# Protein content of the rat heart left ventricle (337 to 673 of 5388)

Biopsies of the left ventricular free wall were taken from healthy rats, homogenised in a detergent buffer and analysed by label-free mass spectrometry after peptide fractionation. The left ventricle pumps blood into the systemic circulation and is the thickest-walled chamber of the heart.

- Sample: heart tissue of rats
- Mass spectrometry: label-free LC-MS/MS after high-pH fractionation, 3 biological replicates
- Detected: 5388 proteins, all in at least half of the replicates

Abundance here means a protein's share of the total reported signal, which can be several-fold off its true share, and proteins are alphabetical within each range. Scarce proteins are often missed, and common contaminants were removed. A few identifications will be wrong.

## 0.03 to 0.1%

| gene name | name |
| --- | --- |
| Aco1 | aconitase 1, soluble |
| Acot13 | acyl-CoA thioesterase 13 |
| Acsf3 | acyl-CoA synthetase family member 3 |
| Actb | actin, beta |
| Actn2 | actinin alpha 2 |
| Afg3l2 | AFG3-like AAA ATPase 2 |
| Afm | afamin |
| Ak3 | adenylate kinase 3 |
| Ak4 | adenylate kinase 4 |
| Aldh7a1 | Alpha-aminoadipic semialdehyde dehydrogenase |
| Anxa3 | Annexin A3 |
| Apool | apolipoprotein O-like |
| Arhgdia | Rho GDP dissociation inhibitor (GDI) alpha |
| Bckdhb | 2-oxoisovalerate dehydrogenase subunit beta, mitochondrial |
| Bdh1 | 3-hydroxybutyrate dehydrogenase, type 1 |
| Blvrb | biliverdin reductase B (flavin reductase (NADPH)) |
| Bsg | Basigin |
| C4b | complement component 4B (Chido blood group) |
| Calm3 | calmodulin 2 |
| Calr | calreticulin |
| Canx | calnexin |
| Cavin4 | Caveolae-associated protein 4 |
| Cct3 | T-complex protein 1 subunit gamma |
| Cct4 | T-complex protein 1 subunit delta |
| Cct5 | T-complex protein 1 subunit epsilon |
| Cct6a | chaperonin containing Tcp1, subunit 6A (zeta 1) |
| Cct7 | chaperonin containing Tcp1, subunit 7 (eta) |
| Cct8 | chaperonin containing Tcp1, subunit 8 (theta) |
| Cdh13 | cadherin 13 |
| Cfl2 | cofilin 2, muscle |
| Clic4 | chloride intracellular channel 4 |
| Coq5 | 2-methoxy-6-polyprenyl-1,4-benzoquinol methylase, mitochondrial |
| Coq6 | Ubiquinone biosynthesis monooxygenase COQ6, mitochondrial |
| Cox6a1 | cytochrome c oxidase, subunit VIa, polypeptide 1 |
| Cp | ceruloplasmin (ferroxidase) |
| Ctnna1 | catenin (cadherin-associated protein), alpha 1, 102kDa |
| Cyb5r3 | cytochrome b5 reductase 3 |
| Ddt | D-dopachrome tautomerase |
| Dhrs4 | Dehydrogenase/reductase SDR family member 4 |
| Dnpep | aspartyl aminopeptidase |
| Dpysl2 | Dihydropyrimidinase-related protein 2 |
| Dsp | Desmoplakin |
| Dysf | dysferlin |
| Eef1d | eukaryotic translation elongation factor 1 delta (guanine nucleotide exchange protein) |
| Eef1g | Elongation factor 1-gamma |
| Ehd4 | EH-domain containing 4 |
| Eif4a2 | eukaryotic translation initiation factor 4A2 |
| Eif5a | eukaryotic translation initiation factor 5A |
| ENSRNOG00000045644 | histone cluster 1, H2ai-like1 |
| Esd | esterase D |
| Fam162a | family with sequence similarity 162, member A |
| Fgb | Fibrinogen beta chain |
| Fgg | Fibrinogen gamma chain |
| Fhl1 | four and a half LIM domains 1 |
| Fhl2 | Four and a half LIM domains protein 2 |
| Gc | group specific component |
| Gda | guanine deaminase |
| Gfm1 | G elongation factor, mitochondrial 1 |
| Glo1 | Lactoylglutathione lyase |
| Gpd1 | glycerol-3-phosphate dehydrogenase 1 (soluble) |
| Grpel1 | GrpE protein homolog 1, mitochondrial |
| Gstp1 | Glutathione S-transferase P |
| Gys1 | Glycogen [starch] synthase, muscle |
| H2afx | H2A histone family, member X |
| Hint1 | histidine triad nucleotide binding protein 1 |
| Hint2 | histidine triad nucleotide binding protein 2 |
| Hk2 | Hexokinase-2 |
| Hrc | histidine rich calcium binding protein |
| Hsd17b4 | hydroxysteroid (17-beta) dehydrogenase 4 |
| Hsp90aa1 | heat shock protein 90, alpha (cytosolic), class A member 1 |
| Hsp90b1 | heat shock protein 90, beta, member 1 |
| Idh1 | isocitrate dehydrogenase 1 (NADP+), soluble |
| Kif5b | kinesin family member 5B |
| LOC498555 | similar to 60S acidic ribosomal protein P2 |
| LOC680968 | high-mobility group (nonhistone chromosomal) protein 1-like 1 |
| Mlycd | Malonyl-CoA decarboxylase, mitochondrial |
| Mt-nd5 | NADH-ubiquinone oxidoreductase chain 5 |
| Mut | methylmalonyl CoA mutase |
| Nampt | Nicotinamide phosphoribosyltransferase |
| Ndufa11 | NADH dehydrogenase (ubiquinone) 1 alpha subcomplex 11 |
| Ndufb11 | NADH dehydrogenase (ubiquinone) 1 beta subcomplex, 11 |
| Ndufb3 | NADH dehydrogenase (ubiquinone) 1 beta subcomplex 3-like |
| Ndufb6 | NADH dehydrogenase (ubiquinone) 1 beta subcomplex, 6 |
| Nit2 | nitrilase family, member 2 |
| Npepps | aminopeptidase puromycin sensitive |
| Ola1 | Obg-like ATPase 1 |
| Pdlim5 | PDZ and LIM domain 5 |
| Pmpca | peptidase (mitochondrial processing) alpha |
| Ppa2 | pyrophosphatase (inorganic) 2 |
| Ppif | peptidylprolyl isomerase F |
| Prkaca | protein kinase, cAMP-dependent, catalytic, alpha |
| Psmd2 | 26S proteasome non-ATPase regulatory subunit 2 |
| Psme1 | proteasome (prosome, macropain) activator subunit 1 |
| Ptges2 | prostaglandin E synthase 2 |
| Ptgr2 | prostaglandin reductase 2 |
| Rab1b | RAB1B, member RAS oncogene family |
| Reep5 | receptor accessory protein 5 |
| RGD1311756 | similar to hypothetical protein FLJ20950 |
| Rmdn1 | Regulator of microtubule dynamics protein 1 |
| Rpl12 | Large ribosomal subunit protein uL11 |
| Rpl18 | ribosomal protein L18 |
| Rpl3l | ribosomal protein L3-like |
| Rpl4 | ribosomal protein L4 |
| Rpl6 | ribosomal protein L6 |
| Rpl7 | ribosomal protein L7 |
| Rpl7a | Large ribosomal subunit protein eL8 |
| Rplp0 | Large ribosomal subunit protein uL10 |
| Rps3 | ribosomal protein S3 |
| Rps3a | Small ribosomal subunit protein eS1 |
| Rps8 | ribosomal protein S8 |
| Rps9 | ribosomal protein S9 |
| Rtn4ip1 | reticulon 4 interacting protein 1 |
| Slc4a1 | solute carrier family 4 (anion exchanger), member 1 |
| Slmap | sarcolemma associated protein |
| Spta1 | spectrin, alpha, erythrocytic 1 |
| Stip1 | stress-induced phosphoprotein 1 |
| Tcp1 | T-complex protein 1 subunit alpha |
| Timm44 | translocase of inner mitochondrial membrane 44 homolog (yeast) |
| Tln2 | talin 2 |
| Tnni3 | Troponin I, cardiac muscle |
| Tpt1 | Translationally-controlled tumor protein |
| Trap1 | TNF receptor-associated protein 1 |
| Tst | thiosulfate sulfurtransferase |
| Ttn | titin |
| Unc45b | unc-45 homolog B (C. elegans) |
| Wdr1 | WD repeat-containing protein 1 |

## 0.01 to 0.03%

| gene name | protein name |
| --- | --- |
| Acacb | acetyl-CoA carboxylase beta |
| Acad8 | acyl-Coenzyme A dehydrogenase family, member 8 |
| Acadsb | acyl-CoA dehydrogenase, short/branched chain |
| Acot9 | acyl-CoA thioesterase 9 |
| Actn4 | actinin alpha 4 |
| Acy1 | aminoacylase 1 |
| Adh5 | Alcohol dehydrogenase class-3 |
| Adsl | adenylosuccinate lyase |
| Ahcy | Adenosylhomocysteinase |
| Aldh1a1 | aldehyde dehydrogenase 1 family, member A1 |
| Ank1 | ankyrin 1, erythrocytic |
| Anxa1 | annexin A1 |
| Ap2b1 | adaptor-related protein complex 2, beta 1 subunit |
| Apoe | apolipoprotein E |
| Apoh | apolipoprotein H (beta-2-glycoprotein I) |
| Apoo | apolipoprotein O |
| Arf1 | ADP-ribosylation factor 1 |
| Arpc2 | actin related protein 2/3 complex, subunit 2 |
| Atad1 | ATPase family, AAA domain containing 1 |
| Atp5mpl | ATP synthase subunit ATP5MPL, mitochondrial |
| Auh | Methylglutaconyl-CoA hydratase, mitochondrial |
| Bag3 | Bcl2-associated athanogene 3 |
| Bcam | Basal cell adhesion molecule |
| Bphl | biphenyl hydrolase-like (serine hydrolase) |
| Bzw2 | eIF5-mimic protein 1 |
| Camk2d | Calcium/calmodulin-dependent protein kinase type II subunit delta |
| Cand2 | cullin-associated and neddylation-dissociated 2 (putative) |
| Cap2 | Adenylyl cyclase-associated protein 2 |
| Ccdc141 | Coiled-coil domain-containing protein 141 |
| Cdh2 | cadherin 2 |
| Cfb | complement component 2 |
| Cluh | clustered mitochondria (cluA/CLU1) homolog |
| Clybl | Citramalyl-CoA lyase, mitochondrial |
| Cmbl | Carboxymethylenebutenolidase homolog |
| Cmya5 | cardiomyopathy associated 5 |
| Col6a3 | collagen, type VI, alpha 3 |
| Coq3 | Ubiquinone biosynthesis O-methyltransferase, mitochondrial |
| Coq7 | NADPH-dependent 3-demethoxyubiquinone 3-hydroxylase, mitochondrial |
| Cox6a2 | cytochrome c oxidase subunit VIa polypeptide 2 |
| Cox7a2l | cytochrome c oxidase subunit VIIa polypeptide 2 like |
| Cox7b | cytochrome c oxidase subunit VIIb |
| Cox7c | Cytochrome c oxidase subunit 7C, mitochondrial |
| Cse1l | CSE1 chromosome segregation 1-like (yeast) |
| Cstb | Cystatin-B |
| Ctsd | cathepsin D |
| Cyb5b | cytochrome b5 type B (outer mitochondrial membrane) |
| Dag1 | dystroglycan 1 (dystrophin-associated glycoprotein 1) |
| Dars1 | Aspartate--tRNA ligase, cytoplasmic |
| Dcn | Decorin |
| Dctn1 | dynactin 1 |
| Dctn2 | Dynactin subunit 2 |
| Ddah1 | N(G),N(G)-dimethylarginine dimethylaminohydrolase 1 |
| Ddb1 | damage-specific DNA binding protein 1, 127kDa |
| Ddx1 | ATP-dependent RNA helicase DDX1 |
| Dmd | dystrophin |
| Dnm2 | dynamin 2 |
| Dstn | Destrin |
| Echdc2 | enoyl CoA hydratase domain containing 2 |
| Eea1 | early endosome antigen 1 |
| Eef1a1 | Elongation factor 1-alpha 1 |
| Eif3a | Eukaryotic translation initiation factor 3 subunit A |
| Eif4g1 | eukaryotic translation initiation factor 4 gamma, 1 |
| Elob | transcription elongation factor B (SIII), polypeptide 2 |
| Endog | endonuclease G |
| ENSRNOG00000023227 | Uncharacterized protein |
| ENSRNOG00000027694 | ribosomal protein S7-like |
| ENSRNOG00000031321 | Uncharacterized protein |
| ENSRNOG00000034285 | Uncharacterized protein |
| ENSRNOG00000048564 | ribosomal protein S12-like |
| Epb41l2 | erythrocyte membrane protein band 4.1-like 2 |
| Ephx2 | epoxide hydrolase 2, cytoplasmic |
| Ezr | Ezrin |
| Fahd2a | fumarylacetoacetate hydrolase domain containing 2A |
| Fermt2 | fermitin family member 2 |
| Fetub | fetuin B |
| Fkbp1a | FK506 binding protein 1a |
| Fkbp3 | FK506 binding protein 3 |
| Flnb | filamin B, beta |
| Gcdh | glutaryl-CoA dehydrogenase |
| Gdi1 | GDP dissociation inhibitor 1 |
| Gja1 | gap junction protein, alpha 1 |
| Gmpr | guanosine monophosphate reductase |
| Gnb1 | Guanine nucleotide-binding protein G(I)/G(S)/G(T) subunit beta-1 |
| Gnb2l1 | guanine nucleotide binding protein (G protein), beta polypeptide 2 like 1 |
| Gpd1l | glycerol-3-phosphate dehydrogenase 1-like |
| Grtp1 | growth hormone regulated TBC protein 1 |
| Gstk1 | Glutathione S-transferase kappa 1 |
| Gstm7 | Glutathione S-transferase Mu 7 |
| Gyg1 | glycogenin 1 |
| H1f0 | H1 histone family, member 0 |
| Hhatl | hedgehog acyltransferase-like |
| Hnrnpu | Heterogeneous nuclear ribonucleoprotein U |
| Hrg | histidine-rich glycoprotein |
| Hsd17b8 | hydroxysteroid (17-beta) dehydrogenase 8 |
| Hspa8 | heat shock 70kDa protein 8 |
| Hspb2 | heat shock protein B2 |
| Igg-2a | Ig gamma-2A chain C region |
| Ilk | Scaffold protein ILK |
| Iqgap1 | IQ motif containing GTPase activating protein 1 |
| Itga7 | integrin, alpha 7 |
| Itgb1 | integrin, beta 1 |
| Itih3 | Inter-alpha-trypsin inhibitor heavy chain H3 |
| Jph2 | Junctophilin-2 |
| Jup | Junction plakoglobin |
| Kars1 | Lysine--tRNA ligase |
| Kpnb1 | karyopherin (importin) beta 1 |
| L2hgdh | L-2-hydroxyglutarate dehydrogenase |
| Lama4 | laminin, alpha 4 |
| Lamb2 | laminin, beta 2 |
| Lap3 | Cytosol aminopeptidase |
| Lmnb1 | lamin B1 |
| LOC679899 | Protein LOC100912386 |
| Lum | Lumican |
| Map1a | microtubule-associated protein 1A |
| Mapt | microtubule-associated protein tau |
| Mavs | mitochondrial antiviral signaling protein |
| Mcee | methylmalonyl CoA epimerase |
| Mpc1 | mitochondrial pyruvate carrier 1 |
| Mrpl12 | mitochondrial ribosomal protein L12 |
| Mthfd1 | methylenetetrahydrofolate dehydrogenase (NADP+ dependent) 1, methenyltetrahydrofolate cyclohydrolase, formyltetrahydrofolate synthetase |
| Mtx2 | metaxin 2 |
| Mvp | major vault protein |
| Ncl | nucleolin |
| Ndufa3 | similar to NADH-ubiquinone oxidoreductase B9 subunit (Complex I-B9) (CI-B9) |
| Ndufab1 | similar to Acyl carrier protein, mitochondrial precursor (ACP) (NADH-ubiquinone oxidoreductase 9.6 kDa subunit) (CI-SDAP) |
| Ndufv3 | NADH dehydrogenase [ubiquinone] flavoprotein 3, mitochondrial |
| Nsfl1c | NSFL1 (p97) cofactor (p47) |
| Oat | Ornithine aminotransferase, mitochondrial |
| Obscn | obscurin, cytoskeletal calmodulin and titin-interacting RhoGEF |
| Ociad1 | OCIA domain containing 1 |
| Pabpc4 | poly(A) binding protein, cytoplasmic 4 |
| Pacsin2 | protein kinase C and casein kinase substrate in neurons 2 |
| Pbxip1 | Pre-B-cell leukemia transcription factor-interacting protein 1 |
| Pc | pyruvate carboxylase |
| Pcbp2 | poly(rC) binding protein 2 |
| Pcmt1 | protein-L-isoaspartate (D-aspartate) O-methyltransferase 1 |
| Pdgfrb | platelet derived growth factor receptor, beta polypeptide |
| Pdia6 | protein disulfide isomerase family A, member 6 |
| Pdlim1 | PDZ and LIM domain protein 1 |
| Perm1 | PPARGC1 and ESRR induced regulator, muscle 1 |
| Pgm5 | Phosphoglucomutase-like protein 5 |
| Pitrm1 | pitrilysin metallopeptidase 1 |
| Plg | Plasminogen |
| Pln | phospholamban |
| Pmm2 | phosphomannomutase 2 |
| Pnpt1 | polyribonucleotide nucleotidyltransferase 1 |
| Ppp1cb | Serine/threonine-protein phosphatase PP1-beta catalytic subunit |
| Prkar2a | cAMP-dependent protein kinase type II-alpha regulatory subunit |
| Psap | prosaposin |
| Psma1 | Proteasome subunit alpha type-1 |
| Psma5 | proteasome (prosome, macropain) subunit, alpha type 5 |
| Psma6 | Proteasome subunit alpha type-6 |
| Psmc1 | proteasome (prosome, macropain) 26S subunit, ATPase, 1 |
| Psmc2 | proteasome (prosome, macropain) 26S subunit, ATPase 2 |
| Psmc3 | proteasome (prosome, macropain) 26S subunit, ATPase 3 |
| Psmc4 | 26S proteasome regulatory subunit 6B |
| Psmc5 | proteasome (prosome, macropain) 26S subunit, ATPase, 5 |
| Psmd1 | proteasome (prosome, macropain) 26S subunit, non-ATPase, 1 |
| Psmd11 | proteasome (prosome, macropain) 26S subunit, non-ATPase, 11 |
| Ptgr1 | prostaglandin reductase 1 |
| Pyroxd2 | pyridine nucleotide-disulphide oxidoreductase domain 2 |
| Qars | similar to glutaminyl-tRNA synthetase |
| Qdpr | quinoid dihydropteridine reductase |
| Rab11a | Ras-related protein Rab-11A |
| Ran/Rasl2-9 | GTP-binding nuclear protein Ran |
| Rnh1 | ribonuclease/angiogenin inhibitor 1 |
| Rpl10a | Large ribosomal subunit protein uL1 |
| Rpl14 | ribosomal protein L14 |
| Rpl17 | Large ribosomal subunit protein uL22 |
| Rpl27 | Large ribosomal subunit protein eL27 |
| Rpl5 | Large ribosomal subunit protein uL18 |
| Rpl8 | 60S ribosomal protein L8-like |
| Rpn1 | ribophorin I |
| Rps16 | ribosomal protein S16 |
| Rps2 | Small ribosomal subunit protein uS5 |
| Rps4x | Small ribosomal subunit protein eS4 |
| Rps5 | ribosomal protein S5 |
| Rpsa | ribosomal protein SA |
| Rrbp1 | ribosome binding protein 1 |
| Rtn4 | reticulon 4 |
| Sec31a | SEC31 homolog A (S. cerevisiae) |
| Sfpq | splicing factor proline/glutamine-rich |
| Sgca | sarcoglycan, alpha (dystrophin-associated glycoprotein) |
| Sgcg | sarcoglycan, gamma (dystrophin-associated glycoprotein) |
| Slc16a1 | Monocarboxylate transporter 1 |
| Slc8a1 | solute carrier family 8 (sodium/calcium exchanger), member 1 |
| Smpx | small muscle protein, X-linked |
| Smurf1 | SMAD specific E3 ubiquitin protein ligase 1 |
| Sntb1 | syntrophin, beta 1 |
| Sorbs1 | sorbin and SH3 domain containing 1 |
| Speg | Striated muscle-specific serine/threonine-protein kinase |
| Sptb | spectrin, beta, erythrocytic |
| Suox | sulfite oxidase |
| Tagln2 | Transgelin-2 |
| Timm13 | translocase of inner mitochondrial membrane 13 homolog (yeast) |
| Timm50 | similar to translocase of inner mitochondrial membrane 50 homolog |
| Timm8a1 | translocase of inner mitochondrial membrane 8 homolog A1 (yeast) |
| Tkt | transketolase |
| Tnnc1 | troponin C type 1 (slow) |
| Tpp2 | tripeptidyl peptidase II |
| Tubb5 | tubulin, beta 5 class I |
| Txn1 | thioredoxin 1 |
| Usp5 | ubiquitin specific peptidase 5 (isopeptidase T) |
| Vapa | Vesicle-associated membrane protein-associated protein A |
| Vapb | Vesicle-associated membrane protein-associated protein B |
| Vars1 | Valine--tRNA ligase |
| Vps35 | vacuolar protein sorting 35 homolog (S. cerevisiae) |
| Xdh | xanthine dehydrogenase |
| Ybx1 | nuclease-sensitive element-binding protein 1-like |
| Ywhaq | tyrosine 3-monooxygenase/tryptophan 5-monooxygenase activation protein, theta |
| Zbtb8os | zinc finger and BTB domain containing 8 opposite strand |